Title: dtd1 (D-aminoacyl-tRNA deacylase 1) in Danio rerio

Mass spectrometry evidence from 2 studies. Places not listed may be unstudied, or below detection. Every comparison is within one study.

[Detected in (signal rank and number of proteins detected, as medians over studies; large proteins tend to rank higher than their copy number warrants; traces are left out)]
* PAC2 cells	rank 2500 of 6400 (1 study)
* embryo	rank 2100 of 3800 (1 study)

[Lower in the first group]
* zebrafish PAC2 embryonic cell line cultured cells; day 28 (late stationary phase) vs day 4 (early exponential phase): 2.2× (n=3)
* zebrafish PAC2 embryonic cell line cultured cells; day 18 (early stationary phase) vs day 7 (mid-exponential phase): 1.6× (n=3)